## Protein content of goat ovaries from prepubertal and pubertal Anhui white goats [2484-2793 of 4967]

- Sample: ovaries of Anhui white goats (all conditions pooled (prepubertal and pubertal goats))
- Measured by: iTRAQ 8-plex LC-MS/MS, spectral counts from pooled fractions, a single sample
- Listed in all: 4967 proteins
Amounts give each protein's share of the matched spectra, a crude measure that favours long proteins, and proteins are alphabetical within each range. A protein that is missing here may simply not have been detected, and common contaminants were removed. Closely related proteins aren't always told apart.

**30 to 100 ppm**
- A0A452DL60 – G protein signaling modulator 1
- A0A452DLP5 – Sushi domain-containing protein
- A0A452F5Z0 – Transformer-2 protein homolog alpha
- A0A8C2N9H1 – Fibronectin type-III domain-containing protein
- A0A8C2NWI7 – Exocyst complex component Sec8
- A0A8C2NXJ7 – Dipeptidyl peptidase 4
- A0A8C2NZX5 – RRM domain-containing protein
- A0A8C2P7J3 – Lipid-binding serum glycoprotein N-terminal domain-containing protein
- A0A8C2PLF7 – Phosphatidylcholine transfer protein
- A0A8C2QTF7 – Nephronectin
- A0A8C2R073 – Signal peptide, CUB and EGF-like domain-containing protein 3
- A0A8C2R864 – Matrin-type domain-containing protein
- A0A8C2R9D2 – PWWP domain-containing protein
- A0A8C2RH55 – Aminotransferase class I/classII large domain-containing protein
- A0A8C2RIW4 – Coiled-coil domain containing 9
- A0A8C2RNP4 – Carboxylesterase type B domain-containing protein
- A0A8C2S1P2 – Progranulin
- A0A8C2SBI2 – Four and a half LIM domains protein 3
- A0A8C2SIP6 – Nucleoporin NUP188
- A0A8C2SJV7 – Small ribosomal subunit protein eS19
- A0A8C2XXG6 – Tripeptidyl-peptidase 1
- A0A8C2Y1S0 – Mitochondrial carrier homolog 1
- ABCB6 – ATP-binding cassette sub-family B member 6
- ACOX1 – Acyl-coenzyme A oxidase
- ACSS2 – Propionate--CoA ligase
- ACYP1 – Acylphosphatase
- ADAM17 – Disintegrin and metalloproteinase domain-containing protein 17
- ADGRA2 – Adhesion G protein-coupled receptor A2
- ADIPOQ – Adiponectin, C1Q and collagen domain containing
- AGPAT3 – 1-acylglycerol-3-phosphate O-acyltransferase 3
- AMH – Muellerian-inhibiting factor
- AMOTL1 – Angiomotin like 1
- ANKRD17 – Ankyrin repeat domain-containing protein 17
- ANKRD44 – Ankyrin repeat domain 44
- ANKS1A – Ankyrin repeat and SAM domain-containing protein 1A
- Apaf-1 – Apoptotic protease-activating factor 1
- ARFGAP1 – ADP-ribosylation factor GTPase-activating protein 1
- ARHGDIB – Rho GDP dissociation inhibitor beta
- ARHGEF12 – Rho guanine nucleotide exchange factor 12
- ARL8B – ADP-ribosylation factor-like protein 8B
- ARMCX1 – Armadillo repeat containing X-linked 1
- arpc5l – Actin-related protein 2/3 complex subunit 5
- ASNS – Asparagine synthetase [glutamine-hydrolyzing]
- ATP6V1H – V-type proton ATPase subunit H
- ATRN – Attractin
- AUH – AU RNA binding methylglutaconyl-CoA hydratase
- BDH1 – D-beta-hydroxybutyrate dehydrogenase, mitochondrial
- BOD1L1 – Biorientation of chromosomes in cell division 1 like 1
- C11orf54 – Chromosome 11 open reading frame 54
- CADM1 – Cell adhesion molecule 1
- CAMK2G – calcium/calmodulin-dependent protein kinase
- CARHSP1 – Calcium regulated heat stable protein 1
- CARM1 – Histone-arginine methyltransferase CARM1
- CD47 – Leukocyte surface antigen CD47
- CDC42BPA – Serine/threonine-protein kinase MRCK alpha
- CDKN2AIP – CDKN2A interacting protein
- CELF1 – CUGBP Elav-like family member 1
- CERT1 – Ceramide transfer protein
- CHGB – Secretogranin-1
- CHMP1A – Charged multivesicular body protein 1A
- CHP1 – Calcineurin like EF-hand protein 1
- CHST14 – Carbohydrate sulfotransferase
- CLEC11A – C-type lectin domain family 11 member A
- CLYBL – Citramalyl-CoA lyase, mitochondrial
- CNPY4 – Canopy FGF signaling regulator 4
- COL6A6 – Collagen type VI alpha 6 chain
- CRYZL1 – Quinone oxidoreductase-like protein 1
- CSNK1A1 – Casein kinase I isoform alpha
- CTPS1 – CTP synthase
- CTSS – Cathepsin S
- CUL4A – Cullin-4A
- CUTC – Copper homeostasis protein cutC homolog
- CYB5A – Cytochrome b5
- CYTH3 – Cytohesin 3
- DAAM1 – Disheveled-associated activator of morphogenesis 1
- DAD1 – Dolichyl-diphosphooligosaccharide--protein glycosyltransferase subunit DAD1
- DDX27 – Probable ATP-dependent RNA helicase DDX27
- DDX39A – Spliceosome RNA helicase DDX39B
- DGKA – Diacylglycerol kinase
- DMXL1 – Dmx like 1
- DNPH1 – 2'-deoxynucleoside 5'-phosphate N-hydrolase 1
- DPP7 – Dipeptidyl peptidase 2
- DTD1 – D-aminoacyl-tRNA deacylase
- EDEM3 – alpha-1,2-Mannosidase
- EHD3 – EH domain containing 3
- EIF2B3 – Translation initiation factor eIF2B subunit gamma
- EIF3G – Eukaryotic translation initiation factor 3 subunit G
- EIF3J – Eukaryotic translation initiation factor 3 subunit J
- EIF3K – Eukaryotic translation initiation factor 3 subunit K
- EMG1 – 18S rRNA (pseudouridine(1248)-N1)-methyltransferase
- EPS8 – Epidermal growth factor receptor kinase substrate 8
- ERLEC1 – Endoplasmic reticulum lectin
- ERO1A – ERO1-like protein alpha
- EXOSC6 – Exosome complex component MTR3
- FAF1 – FAS-associated factor 1
- FAHD1 – Oxaloacetate tautomerase FAHD1, mitochondrial
- FAM120C – Family with sequence similarity 120 member C
- FAM50A – Family with sequence similarity 50 member A
- FBXO22 – F-box protein 22
- FCGRT – IgG receptor FcRn large subunit p51
- FHOD1 – Formin homology 2 domain containing 1
- FNDC3A – Fibronectin type-III domain-containing protein 3A
- FNTA – Protein farnesyltransferase/geranylgeranyltransferase type-1 subunit alpha
- FXR2 – FMR1 autosomal homolog 2
- GABPA – GA-binding protein alpha chain
- GAR1 – H/ACA ribonucleoprotein complex subunit
- GAS1 – Growth arrest specific 1
- GATAD2B – GATA zinc finger domain containing 2B
- GFUS – GDP-L-fucose synthase
- GHDC – GH3 domain containing
- GM2A – Ganglioside GM2 activator
- GMFG – Glia maturation factor
- GNG2 – Guanine nucleotide-binding protein subunit gamma
- GPX8 – Glutathione peroxidase
- GREB1 – Growth regulating estrogen receptor binding 1
- GUK1 – Guanylate kinase
- GULP1 – PTB domain-containing engulfment adapter protein 1
- H1-0 – Histone H1.0
- HACD3 – Very-long-chain (3R)-3-hydroxyacyl-CoA dehydratase
- HDAC5 – Histone deacetylase
- HHIPL1 – HHIP like 1
- HMGB3 – High mobility group protein B3
- HNRNPC – Heteroous nuclear ribonucleoprotein C
- HPCAL1 – Hippocalcin-like protein 1
- HTATSF1 – 17S U2 SnRNP complex component HTATSF1
- IAH1 – Isoamyl acetate-hydrolyzing esterase 1 homolog
- IRF2BP2 – Interferon regulatory factor 2 binding protein 2
- ITGAL – Integrin subunit alpha L
- ITGB4 – Integrin beta
- ITPA – Inosine triphosphate pyrophosphatase
- KLC2 – Kinesin light chain
- L3HYPDH – trans-L-3-hydroxyproline dehydratase
- LAMA3 – Laminin subunit alpha 3
- LETM1 – Mitochondrial proton/calcium exchanger protein
- LOC102173923 – Ribose-phosphate pyrophosphokinase 1
- LOC102173932 – Putative interferon-activable protein 203
- LOC102174444 – Glutathione S-transferase
- LOC102176133 – PrdX deacylase domain-containing protein 1
- LOC102177708 – MHC class I-like antigen recognition-like domain-containing protein
- LOC102177760 – Plexin A1
- LOC102178383 – glutathione transferase
- LOC102181383 – Histone H2A
- LOC102184087 – Galectin
- LOC102184853 – glycerol kinase
- LOC102188953 – Malignant T-cell-amplified sequence
- LOC102189370 – Glutathione S-transferase omega
- LOC102190762 – C1q domain-containing protein
- LOC108634030 – Glycine cleavage system H protein
- LOC108634360 – Amine oxidase
- LPCAT4 – Lysophosphatidylcholine acyltransferase 4
- LRRC17 – Leucine-rich repeat-containing protein 17
- LTBP2 – Latent-transforming growth factor beta-binding protein 2
- LXN – Latexin
- MAN1A2 – alpha-1,2-Mannosidase
- MAP7D1 – MAP7 domain containing 1
- MAPDA – N6-Methyl-AMP deaminase
- MBLAC2 – Acyl-coenzyme A thioesterase MBLAC2
- MCU – Calcium uniporter protein
- MEIS1 – Meis homeobox 1
- MESD – LRP chaperone MESD
- METAP1 – Methionine aminopeptidase
- MFAP2 – Microfibril associated protein 2
- MFN2 – Mitofusin 2
- MICOS13 – MICOS complex subunit MIC13
- MIPEP – Mitochondrial intermediate peptidase
- MIX23 – Protein MIX23
- MOB1A – MOB kinase activator 1A
- MON1A – Vacuolar fusion protein MON1 homolog
- MRE11 – Double-strand break repair protein
- MT1X – Metallothionein
- MTHFR – Methylenetetrahydrofolate reductase
- MVD – Diphosphomevalonate decarboxylase
- MYADM – Myeloid associated differentiation marker
- MYL3 – Myosin light chain 3
- NAT10 – RNA cytidine acetyltransferase
- NCSTN – Nicastrin
- NEFL – Neurofilament light polypeptide
- NELFCD – Negative elongation factor complex member C/D
- NHERF1 – Na(+)/H(+) exchange regulatory cofactor NHE-RF1
- NHP2 – H/ACA ribonucleoprotein complex subunit 2
- NOL6 – Nucleolar protein 6
- NPC1 – NPC intracellular cholesterol transporter 1
- NRDC – Nardilysin
- NT5C2 – Cytosolic purine 5'-nucleotidase
- NUCB2 – Nucleobindin 2
- NUDT9 – ADP-ribose pyrophosphatase, mitochondrial
- NUP35 – Nucleoporin NUP53
- NUP88 – Nucleoporin 88
- PAF1 – RNA polymerase II-associated factor 1 homolog
- PAPOLA – Poly(A) polymerase
- PARD3 – Partitioning defective 3 homolog
- PCBD1 – Pterin-4-alpha-carbinolamine dehydratase
- PCID2 – PCI domain-containing protein 2
- PCYOX1L – Prenylcysteine oxidase 1 like
- PDAP1 – PDGFA associated protein 1
- PDCD10 – Programmed cell death protein 10
- PDHX – Dihydrolipoamide acetyltransferase component of pyruvate dehydrogenase complex
- PDP1 – [Pyruvate dehydrogenase [acetyl-transferring]]-phosphatase 1, mitochondrial
- PDXP – Chronophin
- PECAM1 – Platelet endothelial cell adhesion molecule
- PHKB – Phosphorylase b kinase regulatory subunit
- PIP4K2C – Phosphatidylinositol 5-phosphate 4-kinase type-2 gamma
- PLA2G12A – Group XIIA secretory phospholipase A2
- PLBD1 – Phospholipase B-like
- PLEKHA7 – Pleckstrin homology domain-containing family A member 7
- PLXNB1 – Plexin-B1
- PMPCB – Mitochondrial-processing peptidase subunit beta
- POFUT1 – GDP-fucose protein O-fucosyltransferase 1
- PPOX – Protoporphyrinogen oxidase
- PPP4R3A – SMEK homolog 1
- PRKAA1 – 5'-AMP-activated protein kinase catalytic subunit alpha-1
- PRKCA – protein kinase C
- PSMB4 – Proteasome subunit beta
- PSMB9 – Proteasome subunit beta type-9
- PSMF1 – Proteasome inhibitor PI31 subunit
- PSPH – Phosphoserine phosphatase
- PTER – N-acetyltaurine hydrolase
- PTPN9 – Tyrosine-protein phosphatase non-receptor type 9
- PYCARD – Apoptosis-associated speck-like protein containing a CARD
- RAB10 – small monomeric GTPase
- RAB11FIP5 – RAB11 family interacting protein 5
- RAB5A – small monomeric GTPase
- RAB5C – small monomeric GTPase
- RAB8A – small monomeric GTPase
- RAD23A – UV excision repair protein RAD23
- RAP1A – small monomeric GTPase
- RARRES1 – Retinoic acid receptor responder 1
- RBFOX2 – RNA binding protein fox-1 homolog 2
- RBM17 – Splicing factor 45
- RBM5 – RNA-binding protein 5
- RBPMS – RNA binding protein, mRNA processing factor
- REXO2 – Oligoribonuclease, mitochondrial
- RHEB – GTP-binding protein Rheb
- RhoB – Ras homolog family member B
- RNASET2 – Ribonuclease T2
- RNMT – mRNA cap guanine-N(7) methyltransferase
- RPA2 – Replication protein A 32 kDa subunit
- RPL31 – Large ribosomal subunit protein eL31
- RPL36 – 60S ribosomal protein L36
- RPS21 – 40S ribosomal protein S21
- RPS24 – 40S ribosomal protein S24
- RPS27L – 40S ribosomal protein S27
- RPS29 – Small ribosomal subunit protein uS14
- RRP12 – Ribosomal RNA processing 12 homolog
- RTF1 – RNA polymerase-associated protein RTF1 homolog
- RUFY2 – RUN and FYVE domain-containing protein 2
- S100A16 – Protein S100
- SAAL1 – Protein SAAL1
- SARNP – SAP domain-containing ribonucleoprotein
- SAT2 – diamine N-acetyltransferase
- SCARA5 – Scavenger receptor class A member 5
- SDK1 – Sidekick cell adhesion molecule 1
- SEC24A – SEC24 homolog A, COPII coat complex component
- SEC61B – Protein transport protein Sec61 subunit beta
- SEC63 – Translocation protein SEC63 homolog
- SELENOO – Selenoprotein O
- SEPTIN5 – Septin 5
- SET – SET nuclear proto-onco
- SETD7 – Histone-lysine N-methyltransferase SETD7
- SH3GLB2 – Endophilin-B2
- SLC12A7 – Solute carrier family 12 member 7
- SLC25A4 – ADP/ATP translocase
- SPIN1 – Spindlin 1
- SRC – Tyrosine-protein kinase
- SRP9 – Signal recognition particle 9 kDa protein
- SRPRB – Signal recognition particle receptor subunit beta
- STAG2 – Cohesin subunit SA
- STAMBP – STAM-binding protein
- STRBP – Spermatid perinuclear RNA-binding protein
- STRN3 – Striatin-3
- TBC1D5 – TBC1 domain family member 5
- TBL1XR1 – F-box-like/WD repeat-containing protein TBL1XR1
- TIMM10 – Mitochondrial import inner membrane translocase subunit
- TIMM21 – Mitochondrial import inner membrane translocase subunit Tim21
- TIMP1 – Metalloproteinase inhibitor 1
- TM9SF4 – Transmembrane 9 superfamily member
- TOLLIP – Toll-interacting protein
- TOM1 – Target of myb1 membrane trafficking protein
- TPD52 – Tumor protein D52
- TRAPPC11 – Trafficking protein particle complex subunit 11
- TRAPPC4 – Trafficking protein particle complex subunit 4
- TRIM21 – E3 ubiquitin-protein ligase TRIM21
- TRIM56 – E3 ubiquitin-protein ligase TRIM56
- TRIO – non-specific serine/threonine protein kinase
- TRIP12 – E3 ubiquitin-protein ligase
- TRIP4 – Activating signal cointegrator 1
- TSC1 – TSC complex subunit 1
- TXLNA – Taxilin alpha
- UAP1 – UDP-N-acetylhexosamine pyrophosphorylase
- UBQLN4 – Ubiquilin-4
- UBXN1 – UBX domain-containing protein 1
- UFD1 – Ubiquitin recognition factor in ER-associated degradation protein 1
- UGGT2 – UDP-glucose ceramide glucosyltransferase-like 1
- UHRF2 – E3 ubiquitin-protein ligase UHRF
- USP10 – Ubiquitin carboxyl-terminal hydrolase
- VPS16 – Vacuolar protein sorting-associated protein 16 homolog
- VPS33A – Vacuolar protein sorting-associated protein 33A
- VPS33B – VPS33B late endosome and lysosome associated
- VPS53 – Vacuolar protein sorting-associated protein 53 homolog
- VWA1 – von Willebrand factor A domain-containing protein 1
- WASHC4 – WASH complex subunit 4
- WDR6 – tRNA (34-2'-O)-methyltransferase regulator WDR6
- WRNIP1 – ATPase WRNIP1
- XPNPEP3 – Xaa-Pro aminopeptidase 3
- YWHAH – Tyrosine 3-monooxygenase/tryptophan 5-monooxygenase activation protein eta
- YY1 – YY1 transcription factor
- ZCCHC3 – Zinc finger CCHC-type containing 3
- ZHX2 – Zinc fingers and homeoboxes protein 2
- ZNRD2 – Zinc ribbon domain containing 2
- ZRANB2 – Zinc finger Ran-binding domain-containing protein 2